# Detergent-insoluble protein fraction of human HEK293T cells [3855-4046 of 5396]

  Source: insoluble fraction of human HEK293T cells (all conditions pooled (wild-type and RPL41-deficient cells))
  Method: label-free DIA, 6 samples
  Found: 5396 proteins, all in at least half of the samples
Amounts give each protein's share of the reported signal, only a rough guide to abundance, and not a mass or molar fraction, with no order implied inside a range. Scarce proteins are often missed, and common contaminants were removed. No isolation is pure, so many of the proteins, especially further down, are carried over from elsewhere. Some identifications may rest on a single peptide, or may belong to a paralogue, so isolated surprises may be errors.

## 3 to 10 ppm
{"symbol": "ACAD10", "accession": "Q6JQN1", "protein": "Acyl-CoA dehydrogenase family member 10", "known location": ""}
{"symbol": "ACSF3", "accession": "Q4G176", "protein": "Malonate--CoA ligase ACSF3, mitochondrial", "known location": "mitochondrion"}
{"symbol": "ACTR3B", "accession": "Q9P1U1", "protein": "Actin-related protein 3B", "known location": "cytoplasm and cytoskeleton"}
{"symbol": "ACVR1B", "accession": "P36896", "protein": "Activin receptor type-1B", "known location": "cell membrane"}
{"symbol": "ADSL", "accession": "P30566", "protein": "Adenylosuccinate lyase", "known location": ""}
{"symbol": "AEBP2", "accession": "Q6ZN18", "protein": "Zinc finger protein AEBP2", "known location": "nucleus"}
{"symbol": "ALDOC", "accession": "P09972", "protein": "Fructose-bisphosphate aldolase C", "known location": ""}
{"symbol": "ALG10/ALG10B", "accession": "Q5BKT4", "protein": "Dol-P-Glc:Glc(2)Man(9)GlcNAc(2)-PP-Dol alpha-1,2-glucosyltransferase", "known location": "endoplasmic reticulum"}
{"symbol": "APOBEC3C", "accession": "Q9NRW3", "protein": "DNA dC->dU-editing enzyme APOBEC-3C", "known location": "nucleus and cytoplasm"}
{"symbol": "APOOL", "accession": "Q6UXV4", "protein": "MICOS complex subunit MIC27", "known location": "mitochondrion"}
{"symbol": "ARID1B", "accession": "Q8NFD5", "protein": "AT-rich interactive domain-containing protein 1B", "known location": "nucleus"}
{"symbol": "ARID3B", "accession": "Q8IVW6", "protein": "AT-rich interactive domain-containing protein 3B", "known location": "nucleus"}
{"symbol": "ARL5B/ARL5A", "accession": "Q96KC2", "protein": "ADP-ribosylation factor-like protein 5B", "known location": ""}
{"symbol": "ARL6", "accession": "Q9H0F7", "protein": "ADP-ribosylation factor-like protein 6", "known location": "cell projection and cilium membrane"}
{"symbol": "ATP5MK", "accession": "Q96IX5", "protein": "ATP synthase F(0) complex subunit k, mitochondrial", "known location": "mitochondrion"}
{"symbol": "ATP5PF", "accession": "P18859", "protein": "ATP synthase peripheral stalk subunit F6, mitochondrial", "known location": "mitochondrion"}
{"symbol": "BCLAF3", "accession": "A2AJT9", "protein": "BCLAF1 and THRAP3 family member 3", "known location": "mitochondrion"}
{"symbol": "BEND3", "accession": "Q5T5X7", "protein": "BEN domain-containing protein 3", "known location": "nucleus and nucleolus"}
{"symbol": "BRD9", "accession": "Q9H8M2", "protein": "Bromodomain-containing protein 9", "known location": "nucleus"}
{"symbol": "BRWD3", "accession": "Q6RI45", "protein": "Bromodomain and WD repeat-containing protein 3", "known location": ""}
{"symbol": "C1orf122", "accession": "Q6ZSJ8", "protein": "Uncharacterized protein C1orf122", "known location": ""}
{"symbol": "C4A", "accession": "P0C0L4", "protein": "Complement C4-A", "known location": "secreted and synapse"}
{"symbol": "CAAP1", "accession": "Q9H8G2", "protein": "Caspase activity and apoptosis inhibitor 1", "known location": ""}
{"symbol": "CAPNS1", "accession": "P04632", "protein": "Calpain small subunit 1", "known location": "cytoplasm and cell membrane"}
{"symbol": "CCDC88C", "accession": "Q9P219", "protein": "Protein Daple", "known location": "cytoplasm and cell junction"}
{"symbol": "CCZ1B/CCZ1", "accession": "P86790", "protein": "Vacuolar fusion protein CCZ1 homolog B", "known location": "lysosome"}
{"symbol": "CDC34", "accession": "P49427", "protein": "Ubiquitin-conjugating enzyme E2 R1", "known location": "cytoplasm and nucleus"}
{"symbol": "CDKN2A", "accession": "Q8N726", "protein": "Tumor suppressor ARF", "known location": "nucleus and nucleolus"}
{"symbol": "CELF1", "accession": "Q92879", "protein": "CUGBP Elav-like family member 1", "known location": "nucleus and cytoplasm"}
{"symbol": "CEP192", "accession": "Q8TEP8", "protein": "Centrosomal protein of 192 kDa", "known location": "cytoplasm and cytoskeleton"}
{"symbol": "CEP72", "accession": "Q9P209", "protein": "Centrosomal protein of 72 kDa", "known location": "cytoplasm and cytoskeleton"}
{"symbol": "CHD3", "accession": "Q12873", "protein": "Chromodomain-helicase-DNA-binding protein 3", "known location": "nucleus and pml body"}
{"symbol": "CIAPIN1", "accession": "Q6FI81", "protein": "Anamorsin", "known location": "cytoplasm and nucleus"}
{"symbol": "CLASP1", "accession": "Q7Z460", "protein": "CLIP-associating protein 1", "known location": "cytoplasm and cytoskeleton"}
{"symbol": "CLPTM1L", "accession": "Q96KA5", "protein": "Lipid scramblase CLPTM1L", "known location": "endoplasmic reticulum"}
{"symbol": "CRTC3", "accession": "Q6UUV7", "protein": "CREB-regulated transcription coactivator 3", "known location": "nucleus and cytoplasm"}
{"symbol": "CTPS2", "accession": "Q9NRF8", "protein": "CTP synthase 2", "known location": ""}
{"symbol": "CWF19L2", "accession": "Q2TBE0", "protein": "CWF19-like protein 2", "known location": ""}
{"symbol": "CXorf38", "accession": "Q8TB03", "protein": "Uncharacterized protein CXorf38", "known location": ""}
{"symbol": "DCTN5", "accession": "Q9BTE1", "protein": "Dynactin subunit 5", "known location": "cytoplasm and cytoskeleton"}
{"symbol": "DDR2", "accession": "Q16832", "protein": "Discoidin domain-containing receptor 2", "known location": "cell membrane"}
{"symbol": "DLX6", "accession": "P56179", "protein": "Homeobox protein DLX-6", "known location": "nucleus"}
{"symbol": "DNAJC16", "accession": "Q9Y2G8", "protein": "DnaJ homolog subfamily C member 16", "known location": "endoplasmic reticulum"}
{"symbol": "DOCK11", "accession": "Q5JSL3", "protein": "Dedicator of cytokinesis protein 11", "known location": ""}
{"symbol": "DSCC1", "accession": "Q9BVC3", "protein": "Sister chromatid cohesion protein DCC1", "known location": "nucleus"}
{"symbol": "DVL2", "accession": "O14641", "protein": "Segment polarity protein dishevelled homolog DVL-2", "known location": "cell membrane and cytoplasm"}
{"symbol": "ECM1", "accession": "Q16610", "protein": "Extracellular matrix protein 1", "known location": "secreted and extracellular space"}
{"symbol": "ELMO1/ELMO2", "accession": "Q92556", "protein": "Engulfment and cell motility protein 1", "known location": "cytoplasm and cell membrane"}
{"symbol": "EPOP", "accession": "A6NHQ4", "protein": "Elongin BC and Polycomb repressive complex 2-associated protein", "known location": "nucleus and chromosome"}
{"symbol": "ERLEC1", "accession": "Q96DZ1", "protein": "Endoplasmic reticulum lectin 1", "known location": "endoplasmic reticulum"}
{"symbol": "FARS2", "accession": "O95363", "protein": "Phenylalanine--tRNA ligase, mitochondrial", "known location": "mitochondrion"}
{"symbol": "FASTKD3", "accession": "Q14CZ7", "protein": "FAST kinase domain-containing protein 3, mitochondrial", "known location": "mitochondrion"}
{"symbol": "FKBP9", "accession": "O95302", "protein": "Peptidyl-prolyl cis-trans isomerase FKBP9", "known location": "endoplasmic reticulum"}
{"symbol": "GCAT", "accession": "O75600", "protein": "2-amino-3-ketobutyrate coenzyme A ligase, mitochondrial", "known location": "mitochondrion and nucleus"}
{"symbol": "GEMIN6", "accession": "Q8WXD5", "protein": "Gem-associated protein 6", "known location": "nucleus and nucleoplasm"}
{"symbol": "GMNN", "accession": "O75496", "protein": "Geminin", "known location": "cytoplasm and nucleus"}
{"symbol": "GOLGA3", "accession": "Q08378", "protein": "Golgin subfamily A member 3", "known location": "cytoplasm and Golgi"}
{"symbol": "GOLGA7", "accession": "Q7Z5G4", "protein": "Golgin subfamily A member 7", "known location": "Golgi"}
{"symbol": "GOT2", "accession": "P00505", "protein": "Aspartate aminotransferase, mitochondrial", "known location": "mitochondrion and cell membrane"}
{"symbol": "GPC3", "accession": "P51654", "protein": "Glypican-3", "known location": "cell membrane"}
{"symbol": "GRIPAP1", "accession": "Q4V328", "protein": "GRIP1-associated protein 1", "known location": "early endosome membrane and recycling endosome membrane"}
{"symbol": "HECTD3", "accession": "Q5T447", "protein": "E3 ubiquitin-protein ligase HECTD3", "known location": "cytoplasm and perinuclear region"}
{"symbol": "HEXB", "accession": "P07686", "protein": "Beta-hexosaminidase subunit beta", "known location": "lysosome and cytoplasmic vesicle"}
{"symbol": "IBTK", "accession": "Q9P2D0", "protein": "Inhibitor of Bruton tyrosine kinase", "known location": "cytoplasm and membrane"}
{"symbol": "IFFO1", "accession": "Q0D2I5", "protein": "Non-homologous end joining factor IFFO1", "known location": "nucleus and nucleoplasm"}
{"symbol": "IGF1R", "accession": "P08069", "protein": "Insulin-like growth factor 1 receptor", "known location": "cell membrane"}
{"symbol": "IGF2R", "accession": "P11717", "protein": "Cation-independent mannose-6-phosphate receptor", "known location": "Golgi and endosome membrane"}
{"symbol": "IKBKG", "accession": "Q9Y6K9", "protein": "NF-kappa-B essential modulator", "known location": "cytoplasm and nucleus"}
{"symbol": "IMPA2", "accession": "O14732", "protein": "Inositol monophosphatase 2", "known location": "cytoplasm"}
{"symbol": "IPO11", "accession": "Q9UI26", "protein": "Importin-11", "known location": "cytoplasm and nucleus"}
{"symbol": "IRF2BPL", "accession": "Q9H1B7", "protein": "Probable E3 ubiquitin-protein ligase IRF2BPL", "known location": "nucleus"}
{"symbol": "JADE1", "accession": "Q6IE81", "protein": "Protein Jade-1", "known location": "nucleus and chromosome"}
{"symbol": "KANK2", "accession": "Q63ZY3", "protein": "KN motif and ankyrin repeat domain-containing protein 2", "known location": "cytoplasm and mitochondrion"}
{"symbol": "KIF2C", "accession": "Q99661", "protein": "Kinesin-like protein KIF2C", "known location": "cytoplasm and cytoskeleton"}
{"symbol": "KIRREL1", "accession": "Q96J84", "protein": "Kin of IRRE-like protein 1", "known location": "cell membrane"}
{"symbol": "LASP1", "accession": "Q14847", "protein": "LIM and SH3 domain protein 1", "known location": "cytoplasm and cell cortex"}
{"symbol": "LSM11", "accession": "P83369", "protein": "U7 snRNA-associated Sm-like protein LSm11", "known location": "nucleus"}
{"symbol": "LUC7L", "accession": "Q9NQ29", "protein": "Putative RNA-binding protein Luc7-like 1", "known location": ""}
{"symbol": "MAD1L1", "accession": "Q9Y6D9", "protein": "Mitotic spindle assembly checkpoint protein MAD1", "known location": "nucleus and chromosome"}
{"symbol": "MAEA", "accession": "Q7L5Y9", "protein": "E3 ubiquitin-protein transferase MAEA", "known location": "cytoplasm and nucleus"}
{"symbol": "MAGEB2", "accession": "O15479", "protein": "Melanoma-associated antigen B2", "known location": ""}
{"symbol": "MAT2B", "accession": "Q9NZL9", "protein": "Methionine adenosyltransferase 2 subunit beta", "known location": ""}
{"symbol": "MBD3", "accession": "O95983", "protein": "Methyl-CpG-binding domain protein 3", "known location": "nucleus and chromosome"}
{"symbol": "MCMBP", "accession": "Q9BTE3", "protein": "Mini-chromosome maintenance complex-binding protein", "known location": "nucleus"}
{"symbol": "MED24", "accession": "O75448", "protein": "Mediator of RNA polymerase II transcription subunit 24", "known location": "nucleus"}
{"symbol": "METTL8", "accession": "Q9H825", "protein": "tRNA N(3)-cytidine methyltransferase METTL8, mitochondrial", "known location": "mitochondrion"}
{"symbol": "MFAP3", "accession": "P55082", "protein": "Microfibril-associated glycoprotein 3", "known location": "cell membrane"}
{"symbol": "MITD1", "accession": "Q8WV92", "protein": "MIT domain-containing protein 1", "known location": "late endosome membrane and midbody"}
{"symbol": "MKLN1", "accession": "Q9UL63", "protein": "Muskelin", "known location": "cytoplasm and cytosol"}
{"symbol": "MOCS1", "accession": "Q9NZB8", "protein": "Molybdenum cofactor biosynthesis protein 1", "known location": ""}
{"symbol": "MPHOSPH9", "accession": "Q99550", "protein": "M-phase phosphoprotein 9", "known location": "cytoplasm and cytoskeleton"}
{"symbol": "MRPL32", "accession": "Q9BYC8", "protein": "Large ribosomal subunit protein bL32m", "known location": "mitochondrion"}
{"symbol": "MRPL51", "accession": "Q4U2R6", "protein": "Large ribosomal subunit protein mL51", "known location": "mitochondrion"}
{"symbol": "MTAP", "accession": "Q13126", "protein": "S-methyl-5'-thioadenosine phosphorylase", "known location": "cytoplasm and nucleus"}
{"symbol": "MTRF1L", "accession": "Q9UGC7", "protein": "Peptide chain release factor 1-like, mitochondrial", "known location": "mitochondrion"}
{"symbol": "MYH2", "accession": "Q9UKX2", "protein": "Myosin-2", "known location": "cytoplasm and myofibril"}
{"symbol": "MYH8", "accession": "P13535", "protein": "Myosin-8", "known location": "cytoplasm and myofibril"}
{"symbol": "MYL1", "accession": "P05976", "protein": "Myosin light chain 1/3, skeletal muscle isoform", "known location": ""}
{"symbol": "N4BP2", "accession": "Q86UW6", "protein": "NEDD4-binding protein 2", "known location": "cytoplasm"}
{"symbol": "NAA30", "accession": "Q147X3", "protein": "N-alpha-acetyltransferase 30", "known location": "cytoplasm and nucleus"}
{"symbol": "NCDN", "accession": "Q9UBB6", "protein": "Neurochondrin", "known location": "cytoplasm and cytosol"}
{"symbol": "NCOR2", "accession": "Q9Y618", "protein": "Nuclear receptor corepressor 2", "known location": "nucleus"}
{"symbol": "NEK1", "accession": "Q96PY6", "protein": "Serine/threonine-protein kinase Nek1", "known location": "nucleus and cytoplasm"}
{"symbol": "NHERF1", "accession": "O14745", "protein": "Na(+)/H(+) exchange regulatory cofactor NHE-RF1", "known location": "cytoplasm and apical cell membrane"}
{"symbol": "NID1", "accession": "P14543", "protein": "Nidogen-1", "known location": "secreted and extracellular space"}
{"symbol": "NKIRAS2", "accession": "Q9NYR9", "protein": "NF-kappa-B inhibitor-interacting Ras-like protein 2", "known location": "cytoplasm"}
{"symbol": "NUBP2", "accession": "Q9Y5Y2", "protein": "Cytosolic Fe-S cluster assembly factor NUBP2", "known location": "nucleus and cytoplasm"}
{"symbol": "NUDCD3", "accession": "Q8IVD9", "protein": "NudC domain-containing protein 3", "known location": ""}
{"symbol": "NUDT12", "accession": "Q9BQG2", "protein": "NAD-capped RNA hydrolase NUDT12", "known location": "cytoplasm and peroxisome"}
{"symbol": "OSBPL9", "accession": "Q96SU4", "protein": "Oxysterol-binding protein-related protein 9", "known location": "late endosome membrane and Golgi"}
{"symbol": "PACSIN3", "accession": "Q9UKS6", "protein": "Protein kinase C and casein kinase substrate in neurons protein 3", "known location": "cytoplasm and cell membrane"}
{"symbol": "PDK2", "accession": "Q15119", "protein": "[Pyruvate dehydrogenase (acetyl-transferring)] kinase isozyme 2, mitochondrial", "known location": "mitochondrion"}
{"symbol": "PGM2", "accession": "Q96G03", "protein": "Phosphopentomutase", "known location": "cytoplasm and cytosol"}
{"symbol": "PIK3R1", "accession": "P27986", "protein": "Phosphatidylinositol 3-kinase regulatory subunit alpha", "known location": ""}
{"symbol": "PLCG1", "accession": "P19174", "protein": "1-phosphatidylinositol 4,5-bisphosphate phosphodiesterase gamma-1", "known location": "cell projection and lamellipodium"}
{"symbol": "PLD2", "accession": "O14939", "protein": "Phospholipase D2", "known location": "cell membrane"}
{"symbol": "PNPLA8", "accession": "Q9NP80", "protein": "Calcium-independent phospholipase A2-gamma", "known location": "endoplasmic reticulum and mitochondrion"}
{"symbol": "POLR2I", "accession": "P36954", "protein": "DNA-directed RNA polymerase II subunit RPB9", "known location": "nucleus and nucleolus"}
{"symbol": "PPM1F", "accession": "P49593", "protein": "Protein phosphatase 1F", "known location": ""}
{"symbol": "PPP1R13L", "accession": "Q8WUF5", "protein": "RelA-associated inhibitor", "known location": "cytoplasm and nucleus"}
{"symbol": "PPP2R5C", "accession": "Q13362", "protein": "Serine/threonine-protein phosphatase 2A 56 kDa regulatory subunit gamma isoform", "known location": "nucleus and chromosome"}
{"symbol": "PRKAR1B", "accession": "P31321", "protein": "cAMP-dependent protein kinase type I-beta regulatory subunit", "known location": "cell membrane"}
{"symbol": "PTDSS1", "accession": "P48651", "protein": "Phosphatidylserine synthase 1", "known location": "endoplasmic reticulum"}
{"symbol": "PTPRG", "accession": "P23470", "protein": "Receptor-type tyrosine-protein phosphatase gamma", "known location": "membrane"}
{"symbol": "PUS7", "accession": "Q96PZ0", "protein": "Pseudouridylate synthase 7 homolog", "known location": "nucleus"}
{"symbol": "QTRT2", "accession": "Q9H974", "protein": "Queuine tRNA-ribosyltransferase accessory subunit 2", "known location": "cytoplasm and mitochondrion"}
{"symbol": "RB1", "accession": "P06400", "protein": "Retinoblastoma-associated protein", "known location": "nucleus and cytoplasm"}
{"symbol": "RBM45", "accession": "Q8IUH3", "protein": "RNA-binding protein 45", "known location": "cytoplasm and nucleus"}
{"symbol": "RHOT1", "accession": "Q8IXI2", "protein": "Mitochondrial Rho GTPase 1", "known location": "mitochondrion"}
{"symbol": "RIC8A", "accession": "Q9NPQ8", "protein": "Chaperone Ric-8A", "known location": "cytoplasm and cell cortex"}
{"symbol": "RLIG1", "accession": "Q8N999", "protein": "RNA ligase 1", "known location": ""}
{"symbol": "RMC1", "accession": "Q96DM3", "protein": "Regulator of MON1-CCZ1 complex", "known location": "lysosome and late endosome membrane"}
{"symbol": "RNF113A", "accession": "O15541", "protein": "E3 ubiquitin-protein ligase RNF113A", "known location": "nucleus"}
{"symbol": "RPAP2", "accession": "Q8IXW5", "protein": "Putative RNA polymerase II subunit B1 CTD phosphatase RPAP2", "known location": "cytoplasm and nucleus"}
{"symbol": "RTF1", "accession": "Q92541", "protein": "RNA polymerase-associated protein RTF1 homolog", "known location": "nucleus and nucleoplasm"}
{"symbol": "S100A11", "accession": "P31949", "protein": "Protein S100-A11", "known location": "cytoplasm and nucleus"}
{"symbol": "SEPTIN8", "accession": "Q92599", "protein": "Septin-8", "known location": "cytoplasm and cytoskeleton"}
{"symbol": "SERPINA3", "accession": "P01011", "protein": "Alpha-1-antichymotrypsin", "known location": "secreted"}
{"symbol": "SERPINB1", "accession": "P30740", "protein": "Leukocyte elastase inhibitor", "known location": "secreted and cytoplasm"}
{"symbol": "SERPINB7", "accession": "O75635", "protein": "Serpin B7", "known location": "cytoplasm"}
{"symbol": "SFI1", "accession": "A8K8P3", "protein": "Protein SFI1 homolog", "known location": "cytoplasm and cytoskeleton"}
{"symbol": "SFN", "accession": "P31947", "protein": "14-3-3 protein sigma", "known location": "cytoplasm and nucleus"}
{"symbol": "SHB", "accession": "Q15464", "protein": "SH2 domain-containing adapter protein B", "known location": "cytoplasm and cell membrane"}
{"symbol": "SLC2A1", "accession": "P11166", "protein": "Solute carrier family 2, facilitated glucose transporter member 1", "known location": "cell membrane and melanosome"}
{"symbol": "SLC35E1", "accession": "Q96K37", "protein": "Solute carrier family 35 member E1", "known location": "membrane"}
{"symbol": "SLC7A5", "accession": "Q01650", "protein": "Large neutral amino acids transporter small subunit 1", "known location": "apical cell membrane and cell membrane"}
{"symbol": "SMARCAD1", "accession": "Q9H4L7", "protein": "SWI/SNF-related matrix-associated actin-dependent regulator of chromatin subfamily A containing DEAD/H box 1", "known location": "nucleus and chromosome"}
{"symbol": "SPG7", "accession": "Q9UQ90", "protein": "Mitochondrial inner membrane m-AAA protease component paraplegin", "known location": "mitochondrion"}
{"symbol": "SPRYD7", "accession": "Q5W111", "protein": "SPRY domain-containing protein 7", "known location": ""}
{"symbol": "SQLE", "accession": "Q14534", "protein": "Squalene monooxygenase", "known location": "microsome membrane and endoplasmic reticulum"}
{"symbol": "STAMBP", "accession": "O95630", "protein": "STAM-binding protein", "known location": "nucleus and membrane"}
{"symbol": "STK10", "accession": "O94804", "protein": "Serine/threonine-protein kinase 10", "known location": "cell membrane"}
{"symbol": "STX8", "accession": "Q9UNK0", "protein": "Syntaxin-8", "known location": "membrane"}
{"symbol": "STXBP2", "accession": "Q15833", "protein": "Syntaxin-binding protein 2", "known location": ""}
{"symbol": "SYPL1", "accession": "Q16563", "protein": "Synaptophysin-like protein 1", "known location": "cytoplasmic vesicle membrane and melanosome"}
{"symbol": "TAF1D", "accession": "Q9H5J8", "protein": "TATA box-binding protein-associated factor RNA polymerase I subunit D", "known location": "nucleus"}
{"symbol": "TBCD", "accession": "Q9BTW9", "protein": "Tubulin-specific chaperone D", "known location": "cell junction and tight junction"}
{"symbol": "TCAF1", "accession": "Q9Y4C2", "protein": "TRPM8 channel-associated factor 1", "known location": "cell membrane"}
{"symbol": "TDRKH", "accession": "Q9Y2W6", "protein": "Tudor and KH domain-containing protein", "known location": "cytoplasm and mitochondrion"}
{"symbol": "TEF", "accession": "Q10587", "protein": "Thyrotroph embryonic factor", "known location": "nucleus"}
{"symbol": "TIGD5", "accession": "Q53EQ6", "protein": "Tigger transposable element-derived protein 5", "known location": "nucleus"}
{"symbol": "TMEM237", "accession": "Q96Q45", "protein": "Transmembrane protein 237", "known location": "membrane and cell projection"}
{"symbol": "TOLLIP", "accession": "Q9H0E2", "protein": "Toll-interacting protein", "known location": "cytoplasm and endosome"}
{"symbol": "TOR3A", "accession": "Q9H497", "protein": "Torsin-3A", "known location": "cytoplasm and endoplasmic reticulum"}
{"symbol": "TP53RK", "accession": "Q96S44", "protein": "EKC/KEOPS complex subunit TP53RK", "known location": "cytoplasm and nucleus"}
{"symbol": "TRAPPC2L", "accession": "Q9UL33", "protein": "Trafficking protein particle complex subunit 2-like protein", "known location": "cytoplasm and perinuclear region"}
{"symbol": "TRIM25", "accession": "Q14258", "protein": "E3 ubiquitin/ISG15 ligase TRIM25", "known location": "cytoplasm and stress granule"}
{"symbol": "TRIM65", "accession": "Q6PJ69", "protein": "E3 ubiquitin-protein ligase TRIM65", "known location": "cytoplasm"}
{"symbol": "TRMT61A", "accession": "Q96FX7", "protein": "tRNA (adenine(58)-N(1))-methyltransferase catalytic subunit TRMT61A", "known location": "nucleus"}
{"symbol": "TRNT1", "accession": "Q96Q11", "protein": "CCA tRNA nucleotidyltransferase 1, mitochondrial", "known location": "mitochondrion and cytoplasm"}
{"symbol": "TTC3", "accession": "P53804", "protein": "E3 ubiquitin-protein ligase TTC3", "known location": "nucleus and cytoplasm"}
{"symbol": "TYMP", "accession": "P19971", "protein": "Thymidine phosphorylase", "known location": ""}
{"symbol": "UBE2A", "accession": "P49459", "protein": "Ubiquitin-conjugating enzyme E2 A", "known location": "late endosome and lysosome"}
{"symbol": "UBXN7", "accession": "O94888", "protein": "UBX domain-containing protein 7", "known location": "nucleus"}
{"symbol": "USP33", "accession": "Q8TEY7", "protein": "Ubiquitin carboxyl-terminal hydrolase 33", "known location": "cytoplasm and perinuclear region"}
{"symbol": "UXT", "accession": "Q9UBK9", "protein": "Protein UXT", "known location": "cytoplasm and nucleus"}
{"symbol": "VAC14", "accession": "Q08AM6", "protein": "Protein VAC14 homolog", "known location": "endosome membrane and microsome membrane"}
{"symbol": "VPS35L", "accession": "Q7Z3J2", "protein": "VPS35 endosomal protein-sorting factor-like", "known location": "membrane and endosome"}
{"symbol": "VPS53", "accession": "Q5VIR6", "protein": "Vacuolar protein sorting-associated protein 53 homolog", "known location": "Golgi and endosome membrane"}
{"symbol": "WDR45", "accession": "Q9Y484", "protein": "WD repeat domain phosphoinositide-interacting protein 4", "known location": "preautophagosomal structure and cytoplasm"}
{"symbol": "YRDC", "accession": "Q86U90", "protein": "Threonylcarbamoyl-AMP synthase", "known location": "cytoplasm and mitochondrion"}
{"symbol": "ZBED4", "accession": "O75132", "protein": "Zinc finger BED domain-containing protein 4", "known location": "nucleus and cytoplasm"}
{"symbol": "ZC3HAV1L", "accession": "Q96H79", "protein": "Zinc finger CCCH-type antiviral protein 1-like", "known location": ""}
{"symbol": "ZDHHC13", "accession": "Q8IUH4", "protein": "Palmitoyltransferase ZDHHC13", "known location": "Golgi and cytoplasmic vesicle membrane"}
{"symbol": "ZFP1", "accession": "Q6P2D0", "protein": "Zinc finger protein 1 homolog", "known location": "nucleus"}
{"symbol": "ZFP62", "accession": "Q8NB50", "protein": "Zinc finger protein 62 homolog", "known location": "nucleus"}
{"symbol": "ZFYVE1", "accession": "Q9HBF4", "protein": "Zinc finger FYVE domain-containing protein 1", "known location": "Golgi and endoplasmic reticulum"}
{"symbol": "ZFYVE16", "accession": "Q7Z3T8", "protein": "Zinc finger FYVE domain-containing protein 16", "known location": "cytoplasm and early endosome membrane"}
{"symbol": "ZNF319", "accession": "Q9P2F9", "protein": "Zinc finger protein 319", "known location": "nucleus"}
{"symbol": "ZNF398", "accession": "Q8TD17", "protein": "Zinc finger protein 398", "known location": "nucleus"}
{"symbol": "ZNF518B", "accession": "Q9C0D4", "protein": "Zinc finger protein 518B", "known location": "nucleus"}
{"symbol": "ZNF711", "accession": "Q9Y462", "protein": "Zinc finger protein 711", "known location": "nucleus"}